PF3D7_1436000 Glucose-6-phosphate isomerase, Plasmodium falciparum

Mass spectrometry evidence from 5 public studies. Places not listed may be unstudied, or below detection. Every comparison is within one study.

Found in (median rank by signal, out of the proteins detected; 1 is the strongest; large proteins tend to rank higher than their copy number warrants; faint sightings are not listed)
* stage V gametocytes: #42 of 2300 (1 study)
* asexual blood stage (Plasmodium falciparum with Homo sapiens): #140 of 5900 (1 study)
* cultured cells: #230 of 3800 (2 studies, 220 to 240)
* cultured cells (Plasmodium falciparum with Homo sapiens): #980 of 2500 (1 study)
* gametocytes: #1900 of 4300 (1 study)

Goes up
* GD1 knockout vs wild type, day 3, in Plasmodium falciparum gametocytes in cultured human red blood cells: 1.6-fold (n=5)